Title: Protein content of human KARPAS-45 T-cell acute lymphoblastic leukemia cells [1-279 of 3354]

KARPAS-45 is a catalogue human T-cell acute lymphoblastic leukemia (T-ALL) cell line. The cells were cultured in suspension in RPMI medium with fetal bovine serum, collected in exponential growth and lysed in urea buffer. Tryptic peptides from the whole lysate were measured by label-free mass spectrometry to give a protein-level reference alongside phosphopeptide profiling of a panel of T-ALL lines.

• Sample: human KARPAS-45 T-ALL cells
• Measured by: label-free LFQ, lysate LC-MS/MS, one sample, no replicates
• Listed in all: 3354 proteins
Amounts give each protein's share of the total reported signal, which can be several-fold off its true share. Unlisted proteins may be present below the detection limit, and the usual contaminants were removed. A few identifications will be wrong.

symbol	protein	share (%)
ACTG1	Actin, cytoplasmic 2	4.3
GAPDH/GAPDHS	Glyceraldehyde-3-phosphate dehydrogenase	2.6
TUBA1B/TUBA4B	Tubulin alpha-1B chain	2.5
H4C1	Histone H4	2.4
TUBB4B	Tubulin beta-4B chain	1.8
HSP90AA1/HSP90AA5P/HSP90AA2P	Heat shock protein HSP 90-alpha	1.7
EEF1A1/EEF1A1P5	Elongation factor 1-alpha 1	1.5
HSPA8/HSPA2	Heat shock cognate 71 kDa protein	1.4
HSP90AB1/HSP90AB3P	Heat shock protein HSP 90-beta	1.3
PPIA/PPIAL4F/PPIAL4C/…	Peptidyl-prolyl cis-trans isomerase A	1.2
TMSB4X	Thymosin beta-4	1.1
H2AC14/H2AC12/H2AJ/…	Histone H2A type 1-J	1.1
HNRNPA2B1	Heterogeneous nuclear ribonucleoproteins A2/B1	0.97
H2BC5	Histone H2B type 1-D	0.94
HNRNPA1/HNRNPA1L2	Heterogeneous nuclear ribonucleoprotein A1	0.75
CFL1	Cofilin-1	0.74
ALDOA/ALDOB	Fructose-bisphosphate aldolase A	0.68
ENO1	Alpha-enolase	0.64
TUBB/TUBB8B	Tubulin beta chain	0.62
EEF2	Elongation factor 2	0.59
ATP5F1B	ATP synthase F(1) complex subunit beta, mitochondrial	0.54
HMGB1/HMGB1P1	High mobility group protein B1	0.54
HNRNPK	Heterogeneous nuclear ribonucleoprotein K	0.53
GSTP1	Glutathione S-transferase P	0.52
PGK1/PGK2	Phosphoglycerate kinase 1	0.49
PFN1	Profilin-1	0.49
LCP1	Plastin-2	0.48
MYH9/ACIN1/MYH7/…	Myosin-9	0.46
HSPD1	60 kDa heat shock protein, mitochondrial	0.45
HNRNPU	Heterogeneous nuclear ribonucleoprotein U	0.45
NCL	Nucleolin	0.42
LDHB	L-lactate dehydrogenase B chain	0.41
H3C1/H3-4/H3-5	Histone H3.1	0.39
IDH2	Isocitrate dehydrogenase [NADP], mitochondrial	0.39
HNRNPM	Heterogeneous nuclear ribonucleoprotein M	0.37
H1-2	Histone H1.2	0.37
YWHAZ	14-3-3 protein zeta/delta	0.37
HNRNPH1	Heterogeneous nuclear ribonucleoprotein H	0.36
HNRNPL	Heterogeneous nuclear ribonucleoprotein L	0.36
LMNB1	Lamin-B1	0.36
ATP5F1A	ATP synthase F(1) complex subunit alpha, mitochondrial	0.35
EIF4A1	Eukaryotic initiation factor 4A-I	0.34
LDHA/LDHAL6A/LDHC	L-lactate dehydrogenase A chain	0.34
PKM/PKLR	Pyruvate kinase PKM	0.34
CSE1L	Exportin-2	0.33
VDAC1	Non-selective voltage-gated ion channel VDAC1	0.32
HSP90B1/HSP90B2P	Endoplasmin	0.31
TKT	Transketolase	0.31
RACK1	Small ribosomal subunit protein RACK1	0.31
WDR1	WD repeat-containing protein 1	0.31
CCT2	T-complex protein 1 subunit beta	0.29
YWHAE	14-3-3 protein epsilon	0.29
RAN	GTP-binding nuclear protein Ran	0.28
TUBB8	Tubulin beta-8 chain	0.28
HNRNPC	Heterogeneous nuclear ribonucleoproteins C1/C2	0.28
PDIA3	Protein disulfide-isomerase A3	0.28
SLC25A5/SLC25A31	ADP/ATP translocase 2	0.28
HNRNPA3	Heterogeneous nuclear ribonucleoprotein A3	0.28
ARHGDIB	Rho GDP-dissociation inhibitor 2	0.28
TPM3	Tropomyosin alpha-3 chain	0.27
STMN1	Stathmin	0.27
VIM/DES/PRPH/…	Vimentin	0.27
CALM3/CALM2/CALM1/…	Calmodulin-3	0.27
TPI1	Triosephosphate isomerase	0.26
FLNA	Filamin-A	0.26
SYNCRIP	Heterogeneous nuclear ribonucleoprotein Q	0.25
CCT3	T-complex protein 1 subunit gamma	0.25
CLTC	Clathrin heavy chain 1	0.25
SFPQ	Splicing factor, proline- and glutamine-rich	0.25
CCT8	T-complex protein 1 subunit theta	0.25
ANXA6	Annexin A6	0.24
H2BC21/H2BC11/H2BC3/…	Histone H2B type 2-E	0.24
PRDX1	Peroxiredoxin-1	0.24
MDH2	Malate dehydrogenase, mitochondrial	0.24
HNRNPD	Heterogeneous nuclear ribonucleoprotein D0	0.24
CALR	Calreticulin	0.23
HINT1	Adenosine 5'-monophosphoramidase HINT1	0.22
CCT5	T-complex protein 1 subunit epsilon	0.22
RPSA	Small ribosomal subunit protein uS2	0.22
GDI2	Rab GDP dissociation inhibitor beta	0.21
NAP1L1	Nucleosome assembly protein 1-like 1	0.21
DDX39B	Spliceosome RNA helicase DDX39B	0.21
UBA1	Ubiquitin-like modifier-activating enzyme 1	0.21
MSN	Moesin	0.2
HSPA9	Stress-70 protein, mitochondrial	0.2
PRKDC	DNA-dependent protein kinase catalytic subunit	0.2
DHX9	ATP-dependent RNA helicase A	0.2
DDX17	Probable ATP-dependent RNA helicase DDX17	0.2
RBBP4	Histone-binding protein RBBP4	0.2
PTBP1	Polypyrimidine tract-binding protein 1	0.19
STIP1	Stress-induced-phosphoprotein 1	0.19
PCNA	Proliferating cell nuclear antigen	0.19
NME2/NME2P1	Nucleoside diphosphate kinase B	0.19
XRCC5	X-ray repair cross-complementing protein 5	0.19
RPL4	Large ribosomal subunit protein uL4	0.18
PCBP2	Poly(rC)-binding protein 2	0.18
MCM2	DNA replication licensing factor MCM2	0.18
XRCC6	X-ray repair cross-complementing protein 6	0.18
SOD1	Superoxide dismutase [Cu-Zn]	0.18
FASN	Fatty acid synthase	0.17
RCC2	Protein RCC2	0.17
MCM6	DNA replication licensing factor MCM6	0.17
TRIM28	Transcription intermediary factor 1-beta	0.17
TCP1	T-complex protein 1 subunit alpha	0.17
MCM7	DNA replication licensing factor MCM7	0.17
CCT7	T-complex protein 1 subunit eta	0.17
VCP	Transitional endoplasmic reticulum ATPase	0.16
PGD	6-phosphogluconate dehydrogenase, decarboxylating	0.16
RANBP1	Ran-specific GTPase-activating protein	0.16
TMPO	Lamina-associated polypeptide 2, isoform alpha	0.16
GOT2	Aspartate aminotransferase, mitochondrial	0.16
MCM4/MCM8	DNA replication licensing factor MCM4	0.16
ILF3	Interleukin enhancer-binding factor 3	0.16
GANAB	Neutral alpha-glucosidase AB	0.16
MCM3	DNA replication licensing factor MCM3	0.16
PA2G4	Proliferation-associated protein 2G4	0.16
ADA	Adenosine deaminase	0.16
EEF1G	Elongation factor 1-gamma	0.15
NPM1	Nucleophosmin	0.15
ACTN4/ACTN3	Alpha-actinin-4	0.15
HNRNPF	Heterogeneous nuclear ribonucleoprotein F	0.15
CCT4	T-complex protein 1 subunit delta	0.15
HMGB2	High mobility group protein B2	0.15
PABPC1/PABPC3/PABPC1L	Polyadenylate-binding protein 1	0.15
EIF5A/EIF5AL1/EIF5A2	Eukaryotic translation initiation factor 5A-1	0.15
ST13/ST13P4/ST13P5	Hsc70-interacting protein	0.15
KHSRP	Far upstream element-binding protein 2	0.15
RPLP2/RPLP1	Large ribosomal subunit protein P2	0.14
PAICS	Bifunctional phosphoribosylaminoimidazole carboxylase/phosphoribosylaminoimidazole succinocarboxamide synthetase	0.14
TUBB2A	Tubulin beta-2A chain	0.14
MTHFD1	C-1-tetrahydrofolate synthase, cytoplasmic	0.14
HSPA5	Endoplasmic reticulum chaperone BiP	0.14
ATIC	Bifunctional purine biosynthesis protein ATIC	0.14
CCT6A	T-complex protein 1 subunit zeta	0.14
PARK7	Parkinson disease protein 7	0.14
YBX1	Y-box-binding protein 1	0.13
DYNC1H1	Cytoplasmic dynein 1 heavy chain 1	0.13
PPA1	Inorganic pyrophosphatase	0.13
TLN1	Talin-1	0.13
PHGDH	D-3-phosphoglycerate dehydrogenase	0.13
MATR3	Matrin-3	0.13
DDX5	Probable ATP-dependent RNA helicase DDX5	0.13
PEBP1	Phosphatidylethanolamine-binding protein 1	0.13
P4HB	Protein disulfide-isomerase	0.13
DPYSL2	Dihydropyrimidinase-related protein 2	0.13
FUBP1	Far upstream element-binding protein 1	0.13
HSPE1	10 kDa heat shock protein, mitochondrial	0.13
RPS8	Small ribosomal subunit protein eS8	0.13
FKBP4	Peptidyl-prolyl cis-trans isomerase FKBP4	0.13
PGAM1/PGAM2/PGAM4	Phosphoglycerate mutase 1	0.13
RBBP7	Histone-binding protein RBBP7	0.13
CANX	Calnexin	0.12
PRPF19	Pre-mRNA-processing factor 19	0.12
PPIB	Peptidyl-prolyl cis-trans isomerase B	0.12
YWHAQ	14-3-3 protein theta	0.12
SPTBN1	Spectrin beta chain, non-erythrocytic 1	0.12
CAPZA1	F-actin-capping protein subunit alpha-1	0.12
NONO	Non-POU domain-containing octamer-binding protein	0.12
EEF1D	Elongation factor 1-delta	0.12
RPS12	Small ribosomal subunit protein eS12	0.12
IMPDH2	Inosine-5'-monophosphate dehydrogenase 2	0.12
TMSB10	Thymosin beta-10	0.12
RPS3A	Small ribosomal subunit protein eS1	0.12
H1-5	Histone H1.5	0.12
ARHGDIA	Rho GDP-dissociation inhibitor 1	0.12
ELAVL1/ELAVL2/ELAVL4	ELAV-like protein 1	0.12
HNRNPA0	Heterogeneous nuclear ribonucleoprotein A0	0.12
ACLY	ATP-citrate synthase	0.12
SHMT2	Serine hydroxymethyltransferase, mitochondrial	0.11
NASP	Nuclear autoantigenic sperm protein	0.11
MIF	Macrophage migration inhibitory factor	0.11
CLIC1	Chloride intracellular channel protein 1	0.11
EPRS1	Bifunctional glutamate/proline--tRNA ligase	0.11
PTGES3	Prostaglandin E synthase 3	0.11
RPS3	Small ribosomal subunit protein uS3	0.11
HSPH1	Heat shock protein 105 kDa	0.11
MCM5	DNA replication licensing factor MCM5	0.11
SF3B3	Splicing factor 3B subunit 3	0.11
RPLP0/RPLP0P6	Large ribosomal subunit protein uL10	0.11
HSPA4	Heat shock 70 kDa protein 4	0.11
VDAC2	Non-selective voltage-gated ion channel VDAC2	0.1
KPNB1	Importin subunit beta-1	0.1
RPL3/RPL3L	Large ribosomal subunit protein uL3	0.1
AHCY	Adenosylhomocysteinase	0.1
FUS	RNA-binding protein FUS	0.1
PPP2R1A	Serine/threonine-protein phosphatase 2A 65 kDa regulatory subunit A alpha isoform	0.1
ANP32A/ANP32D/ANP32CP	Acidic leucine-rich nuclear phosphoprotein 32 family member A	0.1
CAPZB	F-actin-capping protein subunit beta	0.1
TPT1/TPT1P8	Translationally-controlled tumor protein	0.099
PSME1	Proteasome activator complex subunit 1	0.098
FABP5/FABP5P3	Fatty acid-binding protein 5	0.098
PCBP1/PCBP4	Poly(rC)-binding protein 1	0.097
HYOU1/TEX15	Hypoxia up-regulated protein 1	0.097
PDIA4	Protein disulfide-isomerase A4	0.097
UHRF1	E3 ubiquitin-protein ligase UHRF1	0.097
SRSF3	Serine/arginine-rich splicing factor 3	0.097
RPL6	Large ribosomal subunit protein eL6	0.097
MAPRE1	Microtubule-associated protein RP/EB family member 1	0.096
SUPT16H	FACT complex subunit SPT16	0.096
RPL5	Large ribosomal subunit protein uL18	0.095
RPS27A/UBB/UBC	Ubiquitin-ribosomal protein eS31 fusion protein	0.094
RPL12	Large ribosomal subunit protein uL11	0.094
RAC1	Ras-related C3 botulinum toxin substrate 1	0.093
SPTAN1	Spectrin alpha chain, non-erythrocytic 1	0.093
SSRP1	FACT complex subunit SSRP1	0.093
EZR	Ezrin	0.092
SNRNP200	U5 small nuclear ribonucleoprotein 200 kDa helicase	0.092
CACYBP	Calcyclin-binding protein	0.091
MYL6	Myosin light polypeptide 6	0.091
PRDX2	Peroxiredoxin-2	0.09
CAP1/CAP2	Adenylyl cyclase-associated protein 1	0.089
MYH10	Myosin-10	0.089
SF3B2	Splicing factor 3B subunit 2	0.088
PAK2	Serine/threonine-protein kinase PAK 2	0.086
MDH1	Malate dehydrogenase, cytoplasmic	0.086
PTMA	Prothymosin alpha	0.085
PARP1	Poly [ADP-ribose] polymerase 1	0.084
ALYREF	THO complex subunit 4	0.084
SUB1	Activated RNA polymerase II transcriptional coactivator p15	0.084
SF3B1	Splicing factor 3B subunit 1	0.084
PPP2CA	Serine/threonine-protein phosphatase 2A catalytic subunit alpha isoform	0.084
YARS1	Tyrosine--tRNA ligase, cytoplasmic	0.083
ACOT7/ACOT7L	Cytosolic acyl coenzyme A thioester hydrolase	0.083
H2AZ2/H2AZ1	Histone H2A.V	0.083
TOP2A	DNA topoisomerase 2-alpha	0.083
YWHAB	14-3-3 protein beta/alpha	0.082
AARS1	Alanine--tRNA ligase, cytoplasmic	0.081
PRDX3	Thioredoxin-dependent peroxide reductase, mitochondrial	0.08
GPI	Glucose-6-phosphate isomerase	0.08
TXN	Thioredoxin	0.08
TUFM	Elongation factor Tu, mitochondrial	0.079
RPS4X	Small ribosomal subunit protein eS4, X isoform	0.079
FKBP5	Peptidyl-prolyl cis-trans isomerase FKBP5	0.078
ANXA2/ANXA2P2	Annexin A2	0.076
DHX15	ATP-dependent RNA helicase DHX15	0.076
ILF2	Interleukin enhancer-binding factor 2	0.076
IPO5	Importin-5	0.076
PRPF8	Pre-mRNA-processing-splicing factor 8	0.075
NUDC	Nuclear migration protein nudC	0.075
CAND1/CAND2	Cullin-associated NEDD8-dissociated protein 1	0.075
PSAP	Prosaposin	0.075
PRMT1/PRMT8	Protein arginine N-methyltransferase 1	0.075
HNRNPR	Heterogeneous nuclear ribonucleoprotein R	0.074
PSMA5	Proteasome subunit alpha type-5	0.073
SRSF1	Serine/arginine-rich splicing factor 1	0.073
NAPA/NAPB	Alpha-soluble NSF attachment protein	0.073
TBCA	Tubulin-specific chaperone A	0.073
MACROH2A1	Core histone macro-H2A.1	0.072
RPL27	Large ribosomal subunit protein eL27	0.072
SRSF7	Serine/arginine-rich splicing factor 7	0.071
ARF1/ARF3	ADP-ribosylation factor 1	0.07
CBX5	Chromobox protein homolog 5	0.07
RPL7A	Large ribosomal subunit protein eL8	0.069
MYL12A/MYL12B/MYL9	Myosin regulatory light chain 12A	0.069
ERH	Enhancer of rudimentary homolog	0.069
MAT2A/MAT1A	S-adenosylmethionine synthase isoform type-2	0.069
PLIN3	Perilipin-3	0.069
RPS2	Small ribosomal subunit protein uS5	0.068
ESD	S-formylglutathione hydrolase	0.068
GART	Trifunctional purine biosynthetic protein adenosine-3	0.068
RHOA/RHOB	Transforming protein RhoA	0.068
RPL30	Large ribosomal subunit protein eL30	0.067
PTPRC	Receptor-type tyrosine-protein phosphatase C	0.067
CHD4	Chromodomain-helicase-DNA-binding protein 4	0.067
RBMX/RBMXL2/RCOR2	RNA-binding motif protein, X chromosome	0.067
UPF1	Regulator of nonsense transcripts 1	0.067
TALDO1	Transaldolase	0.066
SEPTIN9	Septin-9	0.066
SND1	Staphylococcal nuclease domain-containing protein 1	0.066
VARS1	Valine--tRNA ligase	0.066
PRDX6	Peroxiredoxin-6	0.065
LRPPRC	Leucine-rich PPR motif-containing protein, mitochondrial	0.065
EFTUD2	116 kDa U5 small nuclear ribonucleoprotein component	0.065
PSMD2	26S proteasome non-ATPase regulatory subunit 2	0.065
EIF4A3	Eukaryotic initiation factor 4A-III	0.064
G3BP1	Ras GTPase-activating protein-binding protein 1	0.064
GLUD1/GLUD2	Glutamate dehydrogenase 1, mitochondrial	0.064
HNRNPAB	Heterogeneous nuclear ribonucleoprotein A/B	0.064
RPS18	Small ribosomal subunit protein uS13	0.064

Abundant housekeeping proteins dominate: actin, tubulins, histones, GAPDH, HSP90 isoforms and translation elongation factors. Glutathione S-transferase P and the leukocyte protein L-plastin also rank highly. Several mitochondrial proteins, such as ATP synthase subunits and IDH2, appear near the top as well.